## Gallus gallus ZC3H11B (Uncharacterized protein) [F1NLA7]

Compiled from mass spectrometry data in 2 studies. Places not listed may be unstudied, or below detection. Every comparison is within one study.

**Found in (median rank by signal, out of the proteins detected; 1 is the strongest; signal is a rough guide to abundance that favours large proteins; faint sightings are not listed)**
  chondrogenic micromass culture  rank 2100 of 5900 (1 study)

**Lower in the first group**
  chondrogenic micromass cultures from chicken embryonic limb bud chondroprogenitor cells | day 15 vs day 1 of chondrogenic culture | 2.3-fold (n=3)
  chondrogenic micromass cultures from chicken embryonic limb bud chondroprogenitor cells | day 6 vs day 1 of chondrogenic culture | 2.5-fold (n=3)

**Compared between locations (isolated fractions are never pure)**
  Gallus gallus embryo cells | migrasomes (collagen) vs cell body | 2.2-fold lower (n=3)
  Gallus gallus embryo cells | migrasomes (trypsin) vs cell body | 2.3-fold lower (n=2)